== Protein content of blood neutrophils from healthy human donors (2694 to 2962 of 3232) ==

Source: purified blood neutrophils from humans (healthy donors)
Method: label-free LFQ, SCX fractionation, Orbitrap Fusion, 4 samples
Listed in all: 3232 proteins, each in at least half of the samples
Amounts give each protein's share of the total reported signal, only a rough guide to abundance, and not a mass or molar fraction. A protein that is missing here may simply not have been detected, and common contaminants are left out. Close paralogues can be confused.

PTPN22 Tyrosine-protein phosphatase non-receptor type 22 | 2.8 ppm
APOH Beta-2-glycoprotein 1 | 2.8 ppm
SHPK Sedoheptulokinase | 2.8 ppm
PTGES2 Prostaglandin E synthase 2 | 2.8 ppm
PPWD1 Peptidylprolyl isomerase domain and WD repeat-containing protein 1 | 2.8 ppm
SELENOH Selenoprotein H | 2.8 ppm
C3AR1 C3a anaphylatoxin chemotactic receptor | 2.8 ppm
C2CD5 C2 domain-containing protein 5 | 2.8 ppm
PLEKHG3 Pleckstrin homology domain-containing family G member 3 | 2.8 ppm
ARPP19 cAMP-regulated phosphoprotein 19 | 2.8 ppm
LYPLAL1 Lysophospholipase-like protein 1 | 2.8 ppm
DENND2D DENN domain-containing protein 2D | 2.8 ppm
COMMD4 COMM domain-containing protein 4 | 2.8 ppm
UBE2L6 Ubiquitin/ISG15-conjugating enzyme E2 L6 | 2.8 ppm
PATL1 Protein PAT1 homolog 1 | 2.8 ppm
NAA10 N-alpha-acetyltransferase 10 | 2.8 ppm
ABCA13 ATP-binding cassette sub-family A member 13 | 2.8 ppm
DUSP3 Dual specificity protein phosphatase 3 | 2.8 ppm
SF3A2 Splicing factor 3A subunit 2 | 2.8 ppm
PARP1 Poly [ADP-ribose] polymerase 1 | 2.7 ppm
GHDC GH3 domain-containing protein | 2.7 ppm
PTDSS1 Phosphatidylserine synthase 1 | 2.7 ppm
MACF1 Microtubule-actin cross-linking factor 1, isoforms 1/2/3/4/5 | 2.7 ppm
RBKS Ribokinase | 2.7 ppm
NPEPL1 Probable aminopeptidase NPEPL1 | 2.7 ppm
COQ8A Atypical kinase COQ8A, mitochondrial | 2.7 ppm
ERGIC3 Endoplasmic reticulum-Golgi intermediate compartment protein 3 | 2.7 ppm
PIP4K2C Phosphatidylinositol 5-phosphate 4-kinase type-2 gamma | 2.7 ppm
SF3B5 Splicing factor 3B subunit 5 | 2.7 ppm
DHRS7B Dehydrogenase/reductase SDR family member 7B | 2.7 ppm
DDX39A ATP-dependent RNA helicase DDX39A | 2.7 ppm
ITPK1 Inositol-tetrakisphosphate 1-kinase | 2.7 ppm
PAPSS2 Bifunctional 3'-phosphoadenosine 5'-phosphosulfate synthase 2 | 2.7 ppm
TRPM2 Transient receptor potential cation channel subfamily M member 2 | 2.7 ppm
CD48 CD48 antigen | 2.7 ppm
AKNA Microtubule organization protein AKNA | 2.7 ppm
MAPK9 Mitogen-activated protein kinase 9 | 2.7 ppm
STK38L Serine/threonine-protein kinase 38-like | 2.7 ppm
VPS13A Intermembrane lipid transfer protein VPS13A | 2.7 ppm
OPLAH 5-oxoprolinase | 2.7 ppm
WDR11 WD repeat-containing protein 11 | 2.7 ppm
HSH2D Hematopoietic SH2 domain-containing protein | 2.7 ppm
DCTN5 Dynactin subunit 5 | 2.7 ppm
PLEKHA2 Pleckstrin homology domain-containing family A member 2 | 2.7 ppm
NDUFS2 NADH dehydrogenase [ubiquinone] iron-sulfur protein 2, mitochondrial | 2.6 ppm
TFCP2 Alpha-globin transcription factor CP2 | 2.6 ppm
CSTF2 Cleavage stimulation factor subunit 2 | 2.6 ppm
ENY2 Transcription and mRNA export factor ENY2 | 2.6 ppm
GON7 EKC/KEOPS complex subunit GON7 | 2.6 ppm
ARHGEF7 Rho guanine nucleotide exchange factor 7 | 2.6 ppm
HSBP1 Heat shock factor-binding protein 1 | 2.6 ppm
GGA1 ADP-ribosylation factor-binding protein GGA1 | 2.6 ppm
PIK3CB Phosphatidylinositol 4,5-bisphosphate 3-kinase catalytic subunit beta isoform | 2.6 ppm
VIPAS39 Spermatogenesis-defective protein 39 homolog | 2.6 ppm
MFAP1 Microfibrillar-associated protein 1 | 2.6 ppm
NSDHL Sterol-4-alpha-carboxylate 3-dehydrogenase, decarboxylating | 2.6 ppm
LPIN2 Phosphatidate phosphatase LPIN2 | 2.6 ppm
RPL38 Large ribosomal subunit protein eL38 | 2.6 ppm
KLC4 Kinesin light chain 4 | 2.6 ppm
SIRT2 NAD-dependent protein deacetylase sirtuin-2 | 2.6 ppm
KYAT3 Kynurenine--oxoglutarate transaminase 3 | 2.6 ppm
PFDN6 Prefoldin subunit 6 | 2.6 ppm
NUDT4 Diphosphoinositol polyphosphate phosphohydrolase 2 | 2.6 ppm
CANT1 Soluble calcium-activated nucleotidase 1 | 2.6 ppm
LGALS9/LGALS9C/LGALS9B Galectin-9 | 2.6 ppm
TCOF1 Treacle protein | 2.6 ppm
TOR1B Torsin-1B | 2.6 ppm
SP110 Sp110 nuclear body protein | 2.6 ppm
MAD1L1 Mitotic spindle assembly checkpoint protein MAD1 | 2.6 ppm
RBBP9 Serine hydrolase RBBP9 | 2.6 ppm
IWS1 Protein IWS1 homolog | 2.6 ppm
LRRC40 Leucine-rich repeat-containing protein 40 | 2.5 ppm
RAB34 Ras-related protein Rab-34 | 2.5 ppm
SLC39A11 Zinc transporter ZIP11 | 2.5 ppm
TRAPPC10 Trafficking protein particle complex subunit 10 | 2.5 ppm
F11R Junctional adhesion molecule A | 2.5 ppm
RFC4 Replication factor C subunit 4 | 2.5 ppm
CARD8 Caspase recruitment domain-containing protein 8 | 2.5 ppm
GOLT1B Vesicle transport protein GOT1B | 2.5 ppm
PAPOLA Poly(A) polymerase alpha | 2.5 ppm
NUDT16 U8 snoRNA-decapping enzyme | 2.5 ppm
PDZD8 PDZ domain-containing protein 8 | 2.5 ppm
VAV3 Guanine nucleotide exchange factor VAV3 | 2.5 ppm
ETFDH Electron transfer flavoprotein-ubiquinone oxidoreductase, mitochondrial | 2.5 ppm
SHMT2 Serine hydroxymethyltransferase, mitochondrial | 2.5 ppm
MICOS13 MICOS complex subunit MIC13 | 2.5 ppm
UBAP1 Ubiquitin-associated protein 1 | 2.5 ppm
TUT7 Terminal uridylyltransferase 7 | 2.5 ppm
RABEP1 Rab GTPase-binding effector protein 1 | 2.5 ppm
CUL1 Cullin-1 | 2.5 ppm
PTMS Parathymosin | 2.4 ppm
RBM47 RNA-binding protein 47 | 2.4 ppm
MAPRE2 Microtubule-associated protein RP/EB family member 2 | 2.4 ppm
LAMTOR3 Ragulator complex protein LAMTOR3 | 2.4 ppm
JAK2 Tyrosine-protein kinase JAK2 | 2.4 ppm
INPP4A Inositol polyphosphate-4-phosphatase type I A | 2.4 ppm
PPP1R12C Protein phosphatase 1 regulatory subunit 12C | 2.4 ppm
PPME1 Protein phosphatase methylesterase 1 | 2.4 ppm
FIP1L1 Pre-mRNA 3'-end-processing factor FIP1 | 2.4 ppm
NCK2 Cytoplasmic protein NCK2 | 2.4 ppm
CD2AP CD2-associated protein | 2.4 ppm
GALM Galactose mutarotase | 2.4 ppm
ELF1 ETS-related transcription factor Elf-1 | 2.4 ppm
SMNDC1 Survival of motor neuron-related-splicing factor 30 | 2.4 ppm
CSDE1 Cold shock domain-containing protein E1 | 2.3 ppm
CLIC4 Chloride intracellular channel protein 4 | 2.3 ppm
DCAF7 DDB1- and CUL4-associated factor 7 | 2.3 ppm
OCIAD1 OCIA domain-containing protein 1 | 2.3 ppm
WDFY3 WD repeat and FYVE domain-containing protein 3 | 2.3 ppm
TANK TRAF family member-associated NF-kappa-B activator | 2.3 ppm
VMP1 Vacuole membrane protein 1 | 2.3 ppm
NR3C1 Glucocorticoid receptor | 2.3 ppm
TERF2 Telomeric repeat-binding factor 2 | 2.3 ppm
NECAP1 Adaptin ear-binding coat-associated protein 1 | 2.3 ppm
TMEM179B Transmembrane protein 179B | 2.3 ppm
DRAP1 Dr1-associated corepressor | 2.3 ppm
RIPK3 Receptor-interacting serine/threonine-protein kinase 3 | 2.3 ppm
PIGT GPI-anchor transamidase component PIGT | 2.3 ppm
AKR1C1/AKR1C2/AKR1C3 Aldo-keto reductase family 1 member C1 | 2.3 ppm
XAB2 Pre-mRNA-splicing factor SYF1 | 2.3 ppm
HACD3 Very-long-chain (3R)-3-hydroxyacyl-CoA dehydratase 3 | 2.3 ppm
DENND4B DENN domain-containing protein 4B | 2.2 ppm
GATD1 Glutamine amidotransferase-like class 1 domain-containing protein 1 | 2.2 ppm
MAP7D1 MAP7 domain-containing protein 1 | 2.2 ppm
POFUT1 GDP-fucose protein O-fucosyltransferase 1 | 2.2 ppm
NUP58 Nucleoporin p58/p45 | 2.2 ppm
GALNT2 Polypeptide N-acetylgalactosaminyltransferase 2 | 2.2 ppm
NRF1 Nuclear respiratory factor 1 | 2.2 ppm
TMED8 Protein TMED8 | 2.2 ppm
MTMR6 Phosphatidylinositol-3,5-bisphosphate 3-phosphatase MTMR6 | 2.2 ppm
RASA1 Ras GTPase-activating protein 1 | 2.2 ppm
PPP1R8 Nuclear inhibitor of protein phosphatase 1 | 2.2 ppm
PURA Transcriptional activator protein Pur-alpha | 2.2 ppm
CCM2 Cerebral cavernous malformations 2 protein | 2.2 ppm
PUDP Pseudouridine-5'-phosphatase | 2.2 ppm
AKAP8L A-kinase anchor protein 8-like | 2.2 ppm
TTC38 Tetratricopeptide repeat protein 38 | 2.2 ppm
SPNS3 Protein spinster homolog 3 | 2.2 ppm
PPP2R5D Serine/threonine-protein phosphatase 2A 56 kDa regulatory subunit delta isoform | 2.2 ppm
PCYT2 Ethanolamine-phosphate cytidylyltransferase | 2.1 ppm
RFC2 Replication factor C subunit 2 | 2.1 ppm
GC Vitamin D-binding protein | 2.1 ppm
GLMN Glomulin | 2.1 ppm
SYTL3 Synaptotagmin-like protein 3 | 2.1 ppm
TATDN1 Deoxyribonuclease TATDN1 | 2.1 ppm
AVL9 Late secretory pathway protein AVL9 homolog | 2.1 ppm
FAM91A1 Protein FAM91A1 | 2.1 ppm
CNOT9 CCR4-NOT transcription complex subunit 9 | 2.1 ppm
SLC25A1 Tricarboxylate transport protein, mitochondrial | 2.1 ppm
TMEM192 Transmembrane protein 192 | 2.1 ppm
ATL2 Atlastin-2 | 2.1 ppm
PGM3 Phosphoacetylglucosamine mutase | 2.1 ppm
GABPB1 GA-binding protein subunit beta-1 | 2.1 ppm
TIMP1 Metalloproteinase inhibitor 1 | 2.1 ppm
MCCC2 Methylcrotonoyl-CoA carboxylase beta chain, mitochondrial | 2.1 ppm
DRG2 Developmentally-regulated GTP-binding protein 2 | 2.1 ppm
RMC1 Regulator of MON1-CCZ1 complex | 2.1 ppm
FCHO1 F-BAR domain only protein 1 | 2 ppm
SLC30A7 Zinc transporter 7 | 2 ppm
GOLGB1 Golgin subfamily B member 1 | 2 ppm
NUP35 Nucleoporin NUP35 | 2 ppm
USP8 Ubiquitin carboxyl-terminal hydrolase 8 | 2 ppm
ACOX3 Peroxisomal acyl-coenzyme A oxidase 3 | 2 ppm
NDRG3 Protein NDRG3 | 2 ppm
CHERP Calcium homeostasis endoplasmic reticulum protein | 2 ppm
MCMBP Mini-chromosome maintenance complex-binding protein | 2 ppm
CTCF Transcriptional repressor CTCF | 2 ppm
UMPS Uridine 5'-monophosphate synthase | 2 ppm
P2RX1 P2X purinoceptor 1 | 2 ppm
COPS7A COP9 signalosome complex subunit 7a | 2 ppm
C11orf68 UPF0696 protein C11orf68 | 1.9 ppm
RRM2B Ribonucleoside-diphosphate reductase subunit M2 B | 1.9 ppm
PHC2 Polyhomeotic-like protein 2 | 1.9 ppm
HDAC6 Protein deacetylase HDAC6 | 1.9 ppm
ZNF185 Zinc finger protein 185 | 1.9 ppm
ACOT8 Acyl-coenzyme A thioesterase 8 | 1.9 ppm
WDR77 Methylosome protein WDR77 | 1.9 ppm
OAS3 2'-5'-oligoadenylate synthase 3 | 1.9 ppm
RHOT1 Mitochondrial Rho GTPase 1 | 1.9 ppm
NUMBL Numb-like protein | 1.9 ppm
CRK Adapter molecule crk | 1.9 ppm
ATP9A Probable phospholipid-transporting ATPase IIA | 1.9 ppm
LAT2 Linker for activation of T-cells family member 2 | 1.9 ppm
SBDS Ribosome maturation protein SBDS | 1.9 ppm
TUBGCP2 Gamma-tubulin complex component 2 | 1.9 ppm
SLC67A1 Solute carrier family 67 member A1 | 1.9 ppm
ADO 2-aminoethanethiol dioxygenase | 1.9 ppm
TAPT1 Transmembrane anterior posterior transformation protein 1 homolog | 1.9 ppm
PRMT1 Protein arginine N-methyltransferase 1 | 1.8 ppm
PAF1 RNA polymerase II-associated factor 1 homolog | 1.8 ppm
LZTFL1 Leucine zipper transcription factor-like protein 1 | 1.8 ppm
POLR2D DNA-directed RNA polymerase II subunit RPB4 | 1.8 ppm
CP Ceruloplasmin | 1.8 ppm
LANCL2 LanC-like protein 2 | 1.8 ppm
ILVBL 2-hydroxyacyl-CoA lyase 2 | 1.8 ppm
TSC2 Tuberin | 1.8 ppm
LIMK2 LIM domain kinase 2 | 1.8 ppm
LCLAT1 Lysocardiolipin acyltransferase 1 | 1.8 ppm
CARD9 Caspase recruitment domain-containing protein 9 | 1.8 ppm
HINT2 Adenosine 5'-monophosphoramidase HINT2 | 1.8 ppm
MVK Mevalonate kinase | 1.8 ppm
A2M Alpha-2-macroglobulin | 1.8 ppm
NKIRAS2 NF-kappa-B inhibitor-interacting Ras-like protein 2 | 1.8 ppm
SNTB1 Beta-1-syntrophin | 1.8 ppm
KIF13B Kinesin-like protein KIF13B | 1.8 ppm
PSAT1 Phosphoserine aminotransferase | 1.8 ppm
SRP19 Signal recognition particle 19 kDa protein | 1.8 ppm
SLAIN2 SLAIN motif-containing protein 2 | 1.8 ppm
KXD1 KxDL motif-containing protein 1 | 1.8 ppm
UBE2Z Ubiquitin-conjugating enzyme E2 Z | 1.8 ppm
CD74 HLA class II histocompatibility antigen gamma chain | 1.8 ppm
RFT1 Man(5)GlcNAc(2)-PP-dolichol translocation protein RFT1 | 1.8 ppm
INTS4 Integrator complex subunit 4 | 1.7 ppm
ZC3H4 Zinc finger CCCH domain-containing protein 4 | 1.7 ppm
CSNK1A1/CSNK1A1L Casein kinase I isoform alpha | 1.7 ppm
TMC6 Transmembrane channel-like protein 6 | 1.7 ppm
MTMR9 Myotubularin-related protein 9 | 1.7 ppm
SHC1 SHC-transforming protein 1 | 1.7 ppm
RDH11 Retinol dehydrogenase 11 | 1.7 ppm
RNF40 E3 ubiquitin-protein ligase BRE1B | 1.7 ppm
SMAP1 Stromal membrane-associated protein 1 | 1.7 ppm
INTS12 Integrator complex subunit 12 | 1.7 ppm
LCMT1 Leucine carboxyl methyltransferase 1 | 1.7 ppm
TSC22D3 TSC22 domain family protein 3 | 1.7 ppm
TRAPPC13 Trafficking protein particle complex subunit 13 | 1.7 ppm
KNG1 Kininogen-1 | 1.7 ppm
HDAC4 Histone deacetylase 4 | 1.7 ppm
PANK2 Pantothenate kinase 2, mitochondrial | 1.7 ppm
ASMTL Probable bifunctional dTTP/UTP pyrophosphatase/methyltransferase protein | 1.7 ppm
CMTM7 CKLF-like MARVEL transmembrane domain-containing protein 7 | 1.7 ppm
APP Amyloid-beta precursor protein | 1.7 ppm
SERINC1 Serine incorporator 1 | 1.7 ppm
DARS2 Aspartate--tRNA ligase, mitochondrial | 1.7 ppm
MKI67 Proliferation marker protein Ki-67 | 1.7 ppm
PFKP ATP-dependent 6-phosphofructokinase, platelet type | 1.7 ppm
CPQ Carboxypeptidase Q | 1.7 ppm
UBXN2B UBX domain-containing protein 2B | 1.7 ppm
TECPR2 Tectonin beta-propeller repeat-containing protein 2 | 1.7 ppm
TNPO2 Transportin-2 | 1.7 ppm
TGFBR1 TGF-beta receptor type-1 | 1.7 ppm
CALCOCO2 Calcium-binding and coiled-coil domain-containing protein 2 | 1.7 ppm
RBM10 RNA-binding protein 10 | 1.6 ppm
IGKV2-24 Immunoglobulin kappa variable 2-24 | 1.6 ppm
UEVLD Ubiquitin-conjugating enzyme E2 variant 3 | 1.6 ppm
CYC1 Cytochrome c1, heme protein, mitochondrial | 1.6 ppm
EFR3A Protein EFR3 homolog A | 1.6 ppm
DTNBP1 Dysbindin | 1.6 ppm
LILRA5 Leukocyte immunoglobulin-like receptor subfamily A member 5 | 1.6 ppm
RIMOC1 RAB7A-interacting MON1-CCZ1 complex subunit 1 | 1.6 ppm
LRSAM1 E3 ubiquitin-protein ligase LRSAM1 | 1.6 ppm
TRAPPC2B/TRAPPC2 Trafficking protein particle complex subunit 2B | 1.6 ppm
CMIP C-Maf-inducing protein | 1.6 ppm
HMBS Porphobilinogen deaminase | 1.6 ppm
AAMDC Mth938 domain-containing protein | 1.6 ppm
RUNX1 Runt-related transcription factor 1 | 1.6 ppm
CLPB Mitochondrial disaggregase | 1.6 ppm
ZNF638 Zinc finger protein 638 | 1.5 ppm
HDDC3 Guanosine-3',5'-bis(diphosphate) 3'-pyrophosphohydrolase MESH1 | 1.5 ppm
AGO4 Protein argonaute-4 | 1.5 ppm
ABHD12 Lysophosphatidylserine lipase ABHD12 | 1.5 ppm
ARL3 ADP-ribosylation factor-like protein 3 | 1.5 ppm
FLYWCH2 FLYWCH family member 2 | 1.5 ppm
GRPEL1 GrpE protein homolog 1, mitochondrial | 1.5 ppm
BNIP2 BCL2/adenovirus E1B 19 kDa protein-interacting protein 2 | 1.5 ppm
UBE2G1 Ubiquitin-conjugating enzyme E2 G1 | 1.5 ppm
LACTB2 Endoribonuclease LACTB2 | 1.5 ppm
PEPD Xaa-Pro dipeptidase | 1.5 ppm
STK17B Serine/threonine-protein kinase 17B | 1.5 ppm
GLG1 Golgi apparatus protein 1 | 1.5 ppm